## CNTN4 (Contactin 4) in Sus scrofa

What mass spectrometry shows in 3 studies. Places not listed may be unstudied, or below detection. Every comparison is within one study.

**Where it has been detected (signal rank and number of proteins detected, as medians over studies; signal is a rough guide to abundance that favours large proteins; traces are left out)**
- cerebrospinal fluid	rank 350 of 740 (1 study)
- blood plasma	rank 480 of 1000 (1 study)
- caudate nucleus	rank 2600 of 5100 (1 study)
- pituitary gland	rank 3100 of 6400 (1 study)
- cerebral cortex	rank 2600 of 4600 (1 study)